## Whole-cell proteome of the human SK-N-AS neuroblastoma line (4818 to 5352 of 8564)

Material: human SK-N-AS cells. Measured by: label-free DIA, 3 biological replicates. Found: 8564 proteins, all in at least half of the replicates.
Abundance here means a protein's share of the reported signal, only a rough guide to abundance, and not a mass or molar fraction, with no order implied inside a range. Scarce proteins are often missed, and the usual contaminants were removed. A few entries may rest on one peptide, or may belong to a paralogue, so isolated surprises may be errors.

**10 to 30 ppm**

| gene | name |
| --- | --- |
| AASDH | Beta-alanine-activating enzyme |
| AASS | Alpha-aminoadipic semialdehyde synthase, mitochondrial |
| ABCB10 | ATP-binding cassette sub-family B member 10, mitochondrial |
| ABHD16A | Phosphatidylserine lipase ABHD16A |
| ACAD8 | Isobutyryl-CoA dehydrogenase, mitochondrial |
| ACE | Angiotensin-converting enzyme |
| ACOT8 | Acyl-coenzyme A thioesterase 8 |
| ACOX3 | Peroxisomal acyl-coenzyme A oxidase 3 |
| ACSS3 | Acyl-CoA synthetase short-chain family member 3, mitochondrial |
| ACTR5 | Actin-related protein 5 |
| ADGRE1 | Adhesion G protein-coupled receptor E1 |
| ADGRE5 | Adhesion G protein-coupled receptor E5 |
| AGAP3 | Arf-GAP with GTPase, ANK repeat and PH domain-containing protein 3 |
| AGPAT1 | 1-acyl-sn-glycerol-3-phosphate acyltransferase alpha |
| AGRN | Agrin |
| AKAP11 | A-kinase anchor protein 11 |
| AKT1 | RAC-alpha serine/threonine-protein kinase |
| AKTIP | AKT-interacting protein |
| ALG13 | UDP-N-acetylglucosamine transferase subunit ALG13 |
| ALKBH1 | Nucleic acid dioxygenase ALKBH1 |
| ALKBH2 | DNA oxidative demethylase ALKBH2 |
| ALKBH5 | RNA demethylase ALKBH5 |
| AMMECR1 | Nuclear protein AMMECR1 |
| ANAPC10 | Anaphase-promoting complex subunit 10 |
| ANKRD52 | Serine/threonine-protein phosphatase 6 regulatory ankyrin repeat subunit C |
| AP1S2 | AP-1 complex subunit sigma-2 |
| APLP2 | Amyloid beta precursor like protein 2 |
| APOL2 | Apolipoprotein L2 |
| APTX | Aprataxin |
| ARAP1 | Arf-GAP with Rho-GAP domain, ANK repeat and PH domain-containing protein 1 |
| ARHGEF10 | Rho guanine nucleotide exchange factor 10 |
| ARHGEF18 | Rho guanine nucleotide exchange factor 18 |
| ARID2 | AT-rich interactive domain-containing protein 2 |
| ARID4B | AT-rich interactive domain-containing protein 4B |
| ARL6 | ADP-ribosylation factor-like protein 6 |
| ASAP2 | Arf-GAP with SH3 domain, ANK repeat and PH domain-containing protein 2 |
| ASCC1 | Activating signal cointegrator 1 complex subunit 1 |
| ASMTL | Probable bifunctional dTTP/UTP pyrophosphatase/methyltransferase protein |
| ASPHD1 | Aspartate beta-hydroxylase domain-containing protein 1 |
| ATG16L1 | Autophagy-related protein 16-1 |
| ATG2B | Autophagy-related protein 2 homolog B |
| ATG9A | Autophagy-related protein 9A |
| ATP8A1 | Phospholipid-transporting ATPase IA |
| ATRIP | ATR-interacting protein |
| AUH | Methylglutaconyl-CoA hydratase, mitochondrial |
| AURKB | Aurora kinase B |
| B3GALT6 | Beta-1,3-galactosyltransferase 6 |
| BAG5 | BAG family molecular chaperone regulator 5 |
| BAZ2A | Bromodomain adjacent to zinc finger domain protein 2A |
| BBLN | Bublin coiled-coil protein |
| BBX | HMG box transcription factor BBX |
| BCKDK | Branched-chain alpha-ketoacid dehydrogenase kinase |
| BCL10 | B-cell lymphoma/leukemia 10 |
| BIRC5 | Baculoviral IAP repeat-containing protein 5 |
| BLOC1S5 | Biogenesis of lysosome-related organelles complex 1 subunit 5 |
| BLOC1S6 | Biogenesis of lysosome-related organelles complex 1 subunit 6 |
| BLTP3A | Bridge-like lipid transfer protein family member 3A |
| BORCS5 | BLOC-1-related complex subunit 5 |
| BRD7 | Bromodomain-containing protein 7 |
| C18orf32 | UPF0729 protein C18orf32 |
| C1orf198 | Uncharacterized protein C1orf198 |
| C1orf50 | Uncharacterized protein C1orf50 |
| C1orf52 | UPF0690 protein C1orf52 |
| C5orf24 | UPF0461 protein C5orf24 |
| C6orf89 | Bombesin receptor-activated protein C6orf89 |
| C9orf40 | Uncharacterized protein C9orf40 |
| CACTIN | Splicing factor Cactin |
| CADM1 | Cell adhesion molecule 1 |
| CAMSAP1 | Calmodulin-regulated spectrin-associated protein 1 |
| CARD19 | Caspase recruitment domain-containing protein 19 |
| CAVIN3 | Caveolae-associated protein 3 |
| CBX4 | E3 SUMO-protein ligase CBX4 |
| CC2D1B | Coiled-coil and C2 domain-containing protein 1B |
| CCDC51 | Mitochondrial potassium channel |
| CCDC85C | Coiled-coil domain-containing protein 85C |
| CCDC93 | Coiled-coil domain-containing protein 93 |
| CCDC9B | Coiled-coil domain-containing protein 9B |
| CDC20 | Cell division cycle protein 20 homolog |
| CDC7 | Cell division cycle 7-related protein kinase |
| CDCA2 | Cell division cycle-associated protein 2 |
| CDH11 | Cadherin-11 |
| CDK8 | Cyclin-dependent kinase 8 |
| CDKN1B | Cyclin-dependent kinase inhibitor 1B |
| CEMIP2 | Cell surface hyaluronidase CEMIP2 |
| CEP135 | Centrosomal protein of 135 kDa |
| CEP350 | Centrosome-associated protein 350 |
| CEP43 | Centrosomal protein 43 |
| CERT1 | Ceramide transfer protein |
| CFAP45 | Cilia- and flagella-associated protein 45 |
| CGAS | Cyclic GMP-AMP synthase |
| CHM | Rab proteins geranylgeranyltransferase component A 1 |
| CHMP2B | Charged multivesicular body protein 2b |
| CHPF2 | Chondroitin sulfate glucuronyltransferase |
| CHSY1 | Chondroitin sulfate synthase 1 |
| CIC | Protein capicua homolog |
| CKAP2 | Cytoskeleton-associated protein 2 |
| CLIP2 | CAP-Gly domain-containing linker protein 2 |
| CLN3 | Battenin |
| CMTM6 | CKLF-like MARVEL transmembrane domain-containing protein 6 |
| CNOT6L | CCR4-NOT transcription complex subunit 6-like |
| CNOT7 | CCR4-NOT transcription complex subunit 7 |
| CNRIP1 | CB1 cannabinoid receptor-interacting protein 1 |
| COA1 | Cytochrome c oxidase assembly factor 1 homolog |
| COL5A1 | Collagen alpha-1(V) chain |
| COMMD7 | COMM domain-containing protein 7 |
| COPRS | Coordinator of PRMT5 and differentiation stimulator |
| COQ3 | Ubiquinone biosynthesis O-methyltransferase, mitochondrial |
| COX15 | Heme A synthase COX15 |
| COX17 | Cytochrome c oxidase copper chaperone |
| CRACD | Capping protein-inhibiting regulator of actin dynamics |
| CRLF3 | Cytokine receptor-like factor 3 |
| CSNK1G1 | Casein kinase I isoform gamma-1 |
| CTPS2 | CTP synthase 2 |
| CTU1 | Cytoplasmic tRNA 2-thiolation protein 1 |
| CTU2 | Cytoplasmic tRNA 2-thiolation protein 2 |
| CUL5 | Cullin-5 |
| CYP20A1 | Cytochrome P450 20A1 |
| CYTH3 | Cytohesin-3 |
| DCAF15 | DDB1- and CUL4-associated factor 15 |
| DCAF16 | DDB1- and CUL4-associated factor 16 |
| DCBLD2 | Discoidin, CUB and LCCL domain-containing protein 2 |
| DDHD1 | Phospholipase DDHD1 |
| DECR2 | Peroxisomal 2,4-dienoyl-CoA reductase [(3E)-enoyl-CoA-producing] |
| DGKA | Diacylglycerol kinase alpha |
| DHRS4 | Dehydrogenase/reductase SDR family member 4 |
| DIAPH2 | Protein diaphanous homolog 2 |
| DMAC2 | Distal membrane-arm assembly complex protein 2 |
| DNAJB4 | DnaJ homolog subfamily B member 4 |
| DOCK9 | Dedicator of cytokinesis protein 9 |
| DSG2 | Desmoglein-2 |
| DTD2 | D-aminoacyl-tRNA deacylase 2 |
| DTWD1 | tRNA-uridine aminocarboxypropyltransferase 1 |
| DUS1L | tRNA-dihydrouridine(16/17) synthase [NAD(P)(+)]-like |
| DUS3L | tRNA-dihydrouridine(47) synthase [NAD(P)(+)]-like |
| DUSP11 | RNA/RNP complex-1-interacting phosphatase |
| DYNLT3 | Dynein light chain Tctex-type 3 |
| E2F4 | Transcription factor E2F4 |
| EAF1 | ELL-associated factor 1 |
| EIF1AX | Eukaryotic translation initiation factor 1A, X-chromosomal |
| EIF2AK4 | eIF-2-alpha kinase GCN2 |
| EIF4EBP2 | Eukaryotic translation initiation factor 4E-binding protein 2 |
| ELF1 | ETS-related transcription factor Elf-1 |
| ELP5 | Elongator complex protein 5 |
| ELP6 | Elongator complex protein 6 |
| ENPP4 | Bis(5'-adenosyl)-triphosphatase ENPP4 |
| EOGT | EGF domain-specific O-linked N-acetylglucosamine transferase |
| EP300 | Histone acetyltransferase p300 |
| EPDR1 | Mammalian ependymin-related protein 1 |
| ERCC4 | DNA repair endonuclease XPF |
| ERG28 | Ergosterol biosynthetic protein 28 homolog |
| ESS2 | Splicing factor ESS-2 homolog |
| ETNK1 | Ethanolamine kinase 1 |
| EXD2 | Exonuclease 3'-5' domain-containing protein 2 |
| EXTL3 | Exostosin-like 3 |
| FAHD2A | Oxaloacetate tautomerase FAHD2A, mitochondrial |
| FAM174A | Membrane protein FAM174A |
| FAM3A | Protein FAM3A |
| FAM83D | Protein FAM83D |
| FARS2 | Phenylalanine--tRNA ligase, mitochondrial |
| FBN1 | Fibrillin-1 |
| FCHO2 | F-BAR domain only protein 2 |
| FCHSD2 | F-BAR and double SH3 domains protein 2 |
| FIGNL1 | Fidgetin-like protein 1 |
| FKBP7 | Peptidyl-prolyl cis-trans isomerase FKBP7 |
| FLVCR1 | Choline/ethanolamine transporter FLVCR1 |
| FLYWCH1 | FLYWCH-type zinc finger-containing protein 1 |
| FMNL2 | Formin-like protein 2 |
| FOXA1/FOXA3 | Hepatocyte nuclear factor 3-alpha |
| FOXJ3 | Forkhead box protein J3 |
| FSAF1 | 40S small subunit processome assembly factor 1 |
| FZD7/FZD2 | Frizzled-7 |
| GABARAP | Gamma-aminobutyric acid receptor-associated protein |
| GALNS | N-acetylgalactosamine-6-sulfatase |
| GBP2 | Guanylate-binding protein 2 |
| GCA | Grancalcin |
| GGA2 | ADP-ribosylation factor-binding protein GGA2 |
| GGCX | Vitamin K-dependent gamma-carboxylase |
| GIT1 | ARF GTPase-activating protein GIT1 |
| GJB3 | Gap junction beta-3 protein |
| GLE1 | mRNA export factor GLE1 |
| GLIPR2 | Golgi-associated plant pathogenesis-related protein 1 |
| GLRX | Glutaredoxin-1 |
| GLUL | Glutamine synthetase |
| GON4L | GON-4-like protein |
| GORAB | RAB6-interacting golgin |
| GORASP1 | Golgi reassembly-stacking protein 1 |
| GPAM | Glycerol-3-phosphate acyltransferase 1, mitochondrial |
| GPN3 | GPN-loop GTPase 3 |
| GRAMD1A | Protein Aster-A |
| GSTM1 | Glutathione S-transferase Mu 1 |
| HACL1 | 2-hydroxyacyl-CoA lyase 1 |
| HAUS1 | HAUS augmin-like complex subunit 1 |
| HAUS3 | HAUS augmin-like complex subunit 3 |
| HDAC3 | Histone deacetylase 3 |
| HDAC4 | Histone deacetylase 4 |
| HDHD3 | Haloacid dehalogenase-like hydrolase domain-containing protein 3 |
| HEATR5B | HEAT repeat-containing protein 5B |
| HECTD3 | E3 ubiquitin-protein ligase HECTD3 |
| HIRIP3 | HIRA-interacting protein 3 |
| HLCS | Biotin--protein ligase |
| HMGN4 | High mobility group nucleosome-binding domain-containing protein 4 |
| HMOX1 | Heme oxygenase 1 |
| HPDL | 4-hydroxyphenylpyruvate dioxygenase-like protein |
| HPS6 | BLOC-2 complex member HPS6 |
| HS6ST2 | Heparan-sulfate 6-O-sulfotransferase 2 |
| HSP90AA4P | Putative heat shock protein HSP 90-alpha A4 |
| HSPB6 | Heat shock protein beta-6 |
| HSPB7 | Heat shock protein beta-7 |
| HTRA1 | Serine protease HTRA1 |
| HUS1 | Checkpoint protein HUS1 |
| IDH3G | Isocitrate dehydrogenase [NAD] subunit gamma, mitochondrial |
| IFIT2 | Interferon-induced protein with tetratricopeptide repeats 2 |
| IFT172 | Intraflagellar transport protein 172 homolog |
| IFT22 | Intraflagellar transport protein 22 homolog |
| IGSF8 | Immunoglobulin superfamily member 8 |
| IL1RN | Interleukin-1 receptor antagonist protein |
| INPP1 | Inositol polyphosphate 1-phosphatase |
| INTS8 | Integrator complex subunit 8 |
| ISOC2 | Isochorismatase domain-containing protein 2 |
| ITFG2 | KICSTOR complex protein ITFG2 |
| ITGA1 | Integrin alpha-1 |
| ITPR1 | Inositol 1,4,5-trisphosphate-gated calcium channel ITPR1 |
| JAM3 | Junctional adhesion molecule C |
| KATNB1 | Katanin p80 WD40 repeat-containing subunit B1 |
| KDELR2 | ER lumen protein-retaining receptor 2 |
| KDM2A | Lysine-specific demethylase 2A |
| KDM5B | Lysine-specific demethylase 5B |
| KEAP1 | Kelch-like ECH-associated protein 1 |
| KHDC4 | KH homology domain-containing protein 4 |
| KIF20B | Kinesin-like protein KIF20B |
| KIF3B | Kinesin-like protein KIF3B |
| LAMB3 | Laminin subunit beta-3 |
| LDB1 | LIM domain-binding protein 1 |
| LGALS8 | Galectin-8 |
| LHFPL2 | LHFPL tetraspan subfamily member 2 protein |
| LLPH | Protein LLP homolog |
| LONP2 | Lon protease homolog 2, peroxisomal |
| LRP8 | Low-density lipoprotein receptor-related protein 8 |
| LRRC57 | Leucine-rich repeat-containing protein 57 |
| LY75/CD302 | Lymphocyte antigen 75 |
| LYPD3 | Ly6/PLAUR domain-containing protein 3 |
| LYRM2 | LYR motif-containing protein 2 |
| LYRM4 | LYR motif-containing protein 4 |
| MAB21L1 | Putative nucleotidyltransferase MAB21L1 |
| MAF1 | Repressor of RNA polymerase III transcription MAF1 homolog |
| MAGED1 | Melanoma-associated antigen D1 |
| MALSU1 | Mitochondrial assembly of ribosomal large subunit protein 1 |
| MAP3K2 | Mitogen-activated protein kinase kinase kinase 2 |
| MAP7D3 | MAP7 domain-containing protein 3 |
| MAPK8 | Mitogen-activated protein kinase 8 |
| MB | Myoglobin |
| MBLAC1 | Metallo-beta-lactamase domain-containing protein 1 |
| MCAT | Malonyl-CoA-acyl carrier protein transacylase, mitochondrial |
| MCL1 | Induced myeloid leukemia cell differentiation protein Mcl-1 |
| MCOLN1 | Mucolipin-1 |
| MECP2 | Methyl-CpG-binding protein 2 |
| MED1 | Mediator of RNA polymerase II transcription subunit 1 |
| MED10 | Mediator of RNA polymerase II transcription subunit 10 |
| MED12 | Mediator of RNA polymerase II transcription subunit 12 |
| MED14 | Mediator of RNA polymerase II transcription subunit 14 |
| MED18 | Mediator of RNA polymerase II transcription subunit 18 |
| MED21 | Mediator of RNA polymerase II transcription subunit 21 |
| MED23 | Mediator of RNA polymerase II transcription subunit 23 |
| MED24 | Mediator of RNA polymerase II transcription subunit 24 |
| MED29 | Mediator of RNA polymerase II transcription subunit 29 |
| MED4 | Mediator of RNA polymerase II transcription subunit 4 |
| MED6 | Mediator of RNA polymerase II transcription subunit 6 |
| MEN1 | Menin |
| METTL15 | 12S rRNA N(4)-cytidine methyltransferase METTL15 |
| MGA | MAX gene-associated protein |
| MGST2 | Microsomal glutathione S-transferase 2 |
| Mgu | Uroporphyrinogen-III synthase |
| MICAL1 | [F-actin]-monooxygenase MICAL1 |
| MICU2 | Calcium uptake protein 2, mitochondrial |
| MIOS | GATOR2 complex protein MIOS |
| MIS12 | Protein MIS12 homolog |
| MMACHC | Cyanocobalamin reductase / alkylcobalamin dealkylase |
| MMP2 | 72 kDa type IV collagenase |
| MNAT1 | CDK-activating kinase assembly factor MAT1 |
| MOCOS | Molybdenum cofactor sulfurase |
| MOSPD2 | Motile sperm domain-containing protein 2 |
| MPV17L2 | Mpv17-like protein 2 |
| MRPL27 | Large ribosomal subunit protein bL27m |
| MRPL42 | Large ribosomal subunit protein mL42 |
| MRPS18A | Large ribosomal subunit protein mL66 |
| MRPS18C | Small ribosomal subunit protein bS18m |
| MRPS33 | Small ribosomal subunit protein mS33 |
| MRTFB | Myocardin-related transcription factor B |
| MSH3 | DNA mismatch repair protein Msh3 |
| MSRA | Mitochondrial peptide methionine sulfoxide reductase |
| MT-CYB | Cytochrome b |
| MTCL1 | Microtubule cross-linking factor 1 |
| MTFMT | Methionyl-tRNA formyltransferase, mitochondrial |
| MTHFS | 5-formyltetrahydrofolate cyclo-ligase |
| MTMR14 | Phosphatidylinositol-3,5-bisphosphate 3-phosphatase MTMR14 |
| MTMR9 | Myotubularin-related protein 9 |
| MTRR | Methionine synthase reductase |
| MYOF | Myoferlin |
| MYOM1 | Myomesin-1 |
| NACAD | NAC-alpha domain-containing protein 1 |
| NAP1L5 | Nucleosome assembly protein 1-like 5 |
| NAT14 | Probable N-acetyltransferase 14 |
| NCK2 | Cytoplasmic protein NCK2 |
| NCKAP1L | Nck-associated protein 1-like |
| NCOA3 | Nuclear receptor coactivator 3 |
| NDC80 | Kinetochore protein NDC80 homolog |
| NDE1 | Nuclear distribution protein nudE homolog 1 |
| NDRG4 | Protein NDRG4 |
| NDUFA6 | NADH dehydrogenase [ubiquinone] 1 alpha subcomplex subunit 6 |
| NDUFAF1 | Complex I intermediate-associated protein 30, mitochondrial |
| NDUFAF5 | Arginine-hydroxylase NDUFAF5, mitochondrial |
| NEFL | Neurofilament light polypeptide |
| NEK3 | Serine/threonine-protein kinase Nek3 |
| NFAT5 | Nuclear factor of activated T-cells 5 |
| NHEJ1 | Non-homologous end-joining factor 1 |
| NHSL1 | NHS-like protein 1 |
| NKD2 | Protein naked cuticle homolog 2 |
| NOA1 | Nitric oxide-associated protein 1 |
| NOL8 | Nucleolar protein 8 |
| NOVA1 | RNA-binding protein Nova-1 |
| NPHP3 | Nephrocystin-3 |
| NR2F1 | COUP transcription factor 1 |
| NSL1 | Kinetochore-associated protein NSL1 homolog |
| NSUN4 | 5-cytosine rRNA methyltransferase NSUN4 |
| NSUN5 | 28S rRNA (cytosine-C(5))-methyltransferase |
| NT5C3B | 7-methylguanosine phosphate-specific 5'-nucleotidase |
| NT5DC2 | 5'-nucleotidase domain-containing protein 2 |
| NTAQ1 | Protein N-terminal glutamine amidohydrolase |
| NUF2 | Kinetochore protein Nuf2 |
| OR5BS1 | Olfactory receptor 5BS1 |
| ORMDL2 | ORM1-like protein 2 |
| OSBPL1A | Oxysterol-binding protein-related protein 1 |
| OSTM1 | Osteopetrosis-associated transmembrane protein 1 |
| PANK2 | Pantothenate kinase 2, mitochondrial |
| PARD6B | Partitioning defective 6 homolog beta |
| PARVB | Beta-parvin |
| PCBD2 | Pterin-4-alpha-carbinolamine dehydratase 2 |
| PCDHGC3 | Protocadherin gamma-C3 |
| PCGF2 | Polycomb group RING finger protein 2 |
| PCNT | Pericentrin |
| PCYOX1L | Prenylcysteine oxidase 1-like |
| PDGFRA | Platelet-derived growth factor receptor alpha |
| PDGFRB | Platelet-derived growth factor receptor beta |
| PHF10 | PHD finger protein 10 |
| PHF2 | Lysine-specific demethylase PHF2 |
| PHKG2 | Phosphorylase b kinase gamma catalytic chain, liver/testis isoform |
| PIGBOS1 | Protein PIGBOS1 |
| PIGS | GPI-anchor transamidase component PIGS |
| PIK3R1 | Phosphatidylinositol 3-kinase regulatory subunit alpha |
| PKD2 | Polycystin-2 |
| PLCL1 | Inactive phospholipase C-like protein 1 |
| PLEKHA1 | Pleckstrin homology domain-containing family A member 1 |
| PLEKHA5 | Pleckstrin homology domain-containing family A member 5 |
| PLS1 | Plastin-1 |
| PNISR | Arginine/serine-rich protein PNISR |
| PNLDC1 | Poly(A)-specific ribonuclease PNLDC1 |
| PNMA1 | Paraneoplastic antigen Ma1 |
| PNPLA6 | Patatin-like phospholipase domain-containing protein 6 |
| POLE4 | DNA polymerase epsilon subunit 4 |
| POLG | DNA polymerase subunit gamma-1 |
| POLR1H | DNA-directed RNA polymerase I subunit RPA12 |
| POLR3B | DNA-directed RNA polymerase III subunit RPC2 |
| POLR3E | DNA-directed RNA polymerase III subunit RPC5 |
| PPFIA3 | Liprin-alpha-3 |
| PPIL4 | Peptidyl-prolyl cis-trans isomerase-like 4 |
| PPP1R13B | Apoptosis-stimulating of p53 protein 1 |
| PPP4R3B | Serine/threonine-protein phosphatase 4 regulatory subunit 3B |
| PRKAG3 | 5'-AMP-activated protein kinase subunit gamma-3 |
| PRKAR2B | cAMP-dependent protein kinase type II-beta regulatory subunit |
| PRR14L | Protein PRR14L |
| PRR3 | Proline-rich protein 3 |
| PTAR1 | Protein prenyltransferase alpha subunit repeat-containing protein 1 |
| PTGES | Prostaglandin E synthase |
| PTGR1 | Prostaglandin reductase 1 |
| PTGR2 | Prostaglandin reductase 2 |
| PTN | Pleiotrophin |
| PTPN2 | Tyrosine-protein phosphatase non-receptor type 2 |
| PTTG1IP | Pituitary tumor-transforming gene 1 protein-interacting protein |
| PYGO2 | Pygopus homolog 2 |
| QRICH1 | Transcriptional regulator QRICH1 |
| QSER1 | Glutamine and serine-rich protein 1 |
| R3HCC1 | R3H and coiled-coil domain-containing protein 1 |
| RAB3D | Ras-related protein Rab-3D |
| RABEP1 | Rab GTPase-binding effector protein 1 |
| RABEP2 | Rab GTPase-binding effector protein 2 |
| RAD1 | Cell cycle checkpoint protein RAD1 |
| RANGRF | Ran guanine nucleotide release factor |
| RASSF8 | Ras association domain-containing protein 8 |
| RBBP6 | E3 ubiquitin-protein ligase RBBP6 |
| RBMS2 | RNA-binding motif, single-stranded-interacting protein 2 |
| REEP4 | Receptor expression-enhancing protein 4 |
| RET | Proto-oncogene tyrosine-protein kinase receptor Ret |
| RFX1 | MHC class II regulatory factor RFX1 |
| RIOK2 | Serine/threonine-protein kinase RIO2 |
| RMND5A | E3 ubiquitin-protein transferase RMND5A |
| RNASEH1 | Ribonuclease H1 |
| RNF113A | E3 ubiquitin-protein ligase RNF113A |
| RNF13 | E3 ubiquitin-protein ligase RNF13 |
| RPP25L | Ribonuclease P protein subunit p25-like protein |
| RPS19BP1 | Active regulator of SIRT1 |
| RPS6KA4 | Ribosomal protein S6 kinase alpha-4 |
| RUFY3 | Protein RUFY3 |
| S100A3 | Protein S100-A3 |
| SACS | Sacsin |
| SAMD9 | Sterile alpha motif domain-containing protein 9 |
| SAMHD1 | Deoxynucleoside triphosphate triphosphohydrolase SAMHD1 |
| SAMSN1 | SAM domain-containing protein SAMSN-1 |
| SAP130 | Histone deacetylase complex subunit SAP130 |
| SAP30 | Histone deacetylase complex subunit SAP30 |
| SCG2 | Secretogranin-2 |
| SDC3 | Syndecan-3 |
| SDHAF4 | Succinate dehydrogenase assembly factor 4, mitochondrial |
| SDSL | Serine dehydratase-like |
| SELENOK | Selenoprotein K |
| SEPTIN10 | Septin-10 |
| SETMAR | Histone-lysine N-methyltransferase SETMAR |
| SFT2D3 | Vesicle transport protein SFT2C |
| SGPL1 | Sphingosine-1-phosphate lyase 1 |
| SH3BGRL2 | SH3 domain-binding glutamic acid-rich-like protein 2 |
| SH3BP1 | SH3 domain-binding protein 1 |
| SH3BP5L | SH3 domain-binding protein 5-like |
| SHPK | Sedoheptulokinase |
| SLC25A32 | Solute carrier family 25 member 32 |
| SLC27A3 | Long-chain fatty acid transport protein 3 |
| SLC30A9 | Proton-coupled zinc antiporter SLC30A9, mitochondrial |
| SLC39A6 | Zinc transporter ZIP6 |
| SLC5A6 | Sodium-dependent multivitamin transporter |
| SLC6A15 | Sodium-dependent neutral amino acid transporter B(0)AT2 |
| SMG1 | Serine/threonine-protein kinase SMG1 |
| SMG7 | Nonsense-mediated mRNA decay factor SMG7 |
| SMURF2 | E3 ubiquitin-protein ligase SMURF2 |
| SNIP1 | Smad nuclear-interacting protein 1 |
| SNUPN | Snurportin-1 |
| SNX11 | Sorting nexin-11 |
| SNX24 | Sorting nexin-24 |
| SOS1 | Son of sevenless homolog 1 |
| SOWAHC | Ankyrin repeat domain-containing protein SOWAHC |
| SOX5 | Transcription factor SOX-5 |
| SP110 | Sp110 nuclear body protein |
| SPAG7 | Sperm-associated antigen 7 |
| SPAST | Spastin |
| SPECC1L | Cytospin-A |
| SPEG | Striated muscle preferentially expressed protein kinase |
| SRCAP | Helicase SRCAP |
| ST3GAL6 | Type 2 lactosamine alpha-2,3-sialyltransferase |
| STARD13 | StAR-related lipid transfer protein 13 |
| STRBP | Spermatid perinuclear RNA-binding protein |
| STRIP1 | Striatin-interacting protein 1 |
| STX16 | Syntaxin-16 |
| SUFU | Suppressor of fused homolog |
| SUZ12 | Polycomb protein SUZ12 |
| TADA1 | Transcriptional adapter 1 |
| TAF12 | Transcription initiation factor TFIID subunit 12 |
| TAF6L | TAF6-like RNA polymerase II p300/CBP-associated factor-associated factor 65 kDa subunit 6L |
| TAF7 | Transcription initiation factor TFIID subunit 7 |
| TAOK1 | Serine/threonine-protein kinase TAO1 |
| TAOK3 | Serine/threonine-protein kinase TAO3 |
| TARBP2 | RISC-loading complex subunit TARBP2 |
| TBC1D24 | TBC1 domain family member 24 |
| TDP1 | Tyrosyl-DNA phosphodiesterase 1 |
| TDRD3 | Tudor domain-containing protein 3 |
| TENM3 | Teneurin-3 |
| TGFB1I1 | Transforming growth factor beta-1-induced transcript 1 protein |
| TGS1 | Trimethylguanosine synthase |
| THYN1 | Thymocyte nuclear protein 1 |
| TIMM22 | Mitochondrial import inner membrane translocase subunit Tim22 |
| TLE3 | Transducin-like enhancer protein 3 |
| TMEM106B | Transmembrane protein 106B |
| TMEM123 | Porimin |
| TMEM161A | Transmembrane protein 161A |
| TMEM222 | Transmembrane protein 222 |
| TMEM38B | Trimeric intracellular cation channel type B |
| TMEM41A | Transmembrane protein 41A |
| TMF1 | TATA element modulatory factor |
| TMTC2 | Protein O-mannosyl-transferase TMTC2 |
| TMUB2 | Transmembrane and ubiquitin-like domain-containing protein 2 |
| TNFRSF21 | Tumor necrosis factor receptor superfamily member 21 |
| TOM1L1 | TOM1-like protein 1 |
| TOP3A | DNA topoisomerase 3-alpha |
| TPRKB | EKC/KEOPS complex subunit TPRKB |
| TRAPPC11 | Trafficking protein particle complex subunit 11 |
| TRAPPC13 | Trafficking protein particle complex subunit 13 |
| TRAPPC2/TRAPPC2B | Trafficking protein particle complex subunit 2 |
| TRAPPC6B | Trafficking protein particle complex subunit 6B |
| TRAPPC8 | Trafficking protein particle complex subunit 8 |
| TSEN54 | tRNA-splicing endonuclease subunit Sen54 |
| TSPAN13 | Tetraspanin-13 |
| TSR3 | 18S rRNA aminocarboxypropyltransferase |
| TTC28 | Tetratricopeptide repeat protein 28 |
| TUBA4A | Tubulin alpha-4A chain |
| TUBB4A | Tubulin beta-4A chain |
| TWNK | Twinkle mtDNA helicase |
| TXNDC15 | Thioredoxin domain-containing protein 15 |
| TYK2 | Non-receptor tyrosine-protein kinase TYK2 |
| U2AF1L4 | Splicing factor U2AF 26 kDa subunit |
| UBAC2 | Ubiquitin-associated domain-containing protein 2 |
| UBE2G1 | Ubiquitin-conjugating enzyme E2 G1 |
| UBE2J1 | Ubiquitin-conjugating enzyme E2 J1 |
| UBL7 | Ubiquitin-like protein 7 |
| UEVLD | Ubiquitin-conjugating enzyme E2 variant 3 |
| UNK | RING finger protein unkempt homolog |
| UQCC6 | Ubiquinol-cytochrome c reductase complex assembly factor 6 |
| URGCP | Up-regulator of cell proliferation |
| USE1 | Vesicle transport protein USE1 |
| USF2 | Upstream stimulatory factor 2 |
| USH2A | Usherin |
| USP16 | Ubiquitin carboxyl-terminal hydrolase 16 |
| UTP23 | rRNA-processing protein UTP23 homolog |
| VAMP4 | Vesicle-associated membrane protein 4 |
| VAT1L | Synaptic vesicle membrane protein VAT-1 homolog-like |
| VEZF1 | Vascular endothelial zinc finger 1 |
| VGF | Neurosecretory protein VGF |
| VHL | von Hippel-Lindau disease tumor suppressor |
| VIP | VIP peptides |
| VPS13A | Intermembrane lipid transfer protein VPS13A |
| VPS37C | Vacuolar protein sorting-associated protein 37C |
| VPS51 | Vacuolar protein sorting-associated protein 51 homolog |
| VPS53 | Vacuolar protein sorting-associated protein 53 homolog |
| VSNL1 | Visinin-like protein 1 |
| WDCP | WD repeat and coiled-coil-containing protein |
| WDR6 | tRNA (34-2'-O)-methyltransferase regulator WDR6 |
| YAE1 | Protein YAE1 homolog |
| YJU2B | Probable splicing factor YJU2B |
| YPEL5 | Protein yippee-like 5 |
| ZBTB7B | Zinc finger and BTB domain-containing protein 7B |
| ZCRB1 | Zinc finger CCHC-type and RNA-binding motif-containing protein 1 |
| ZDHHC13 | Palmitoyltransferase ZDHHC13 |
| ZFAND1 | AN1-type zinc finger protein 1 |
| ZHX1 | Zinc fingers and homeoboxes protein 1 |
| ZKSCAN1 | Zinc finger protein with KRAB and SCAN domains 1 |
| ZMYM3 | Zinc finger MYM-type protein 3 |
| ZNF148 | Zinc finger protein 148 |
| ZNF574 | Zinc finger protein 574 |
| ZNF687 | Zinc finger protein 687 |
| ZNF772 | Zinc finger protein 772 |